## SLC44A4 Choline transporter-like protein 4 in Sus scrofa [A0A2C9F351]

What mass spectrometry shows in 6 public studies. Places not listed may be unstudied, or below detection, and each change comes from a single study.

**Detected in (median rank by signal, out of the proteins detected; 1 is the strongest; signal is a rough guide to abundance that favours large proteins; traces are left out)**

* proximal colon; #380 of 3500 (1 study)
* stomach fundus; #380 of 2400 (1 study)
* distal colon; #540 of 3200 (1 study)
* stomach pylorus; #620 of 3000 (1 study)
* cecum; #890 of 3500 (1 study)
* ileum; #1300 of 3300 (1 study)
* pituitary gland; #1900 of 6400 (1 study)
* jejunum; #1700 of 3500 (1 study)
* anterior pituitary cells; #3700 of 6400 (1 study)
* pancreatic ductal organoids; #4600 of 8300 (1 study)

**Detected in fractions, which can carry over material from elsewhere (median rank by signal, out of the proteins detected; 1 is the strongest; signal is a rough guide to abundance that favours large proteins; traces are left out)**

* seminal plasma, extracellular vesicles; #340 of 1500 (2 studies, 240 to 430)

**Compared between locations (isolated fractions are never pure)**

* jejunum vs proximal colon — gastrointestinal mucus of adult pig — 1.4× lower (n=3)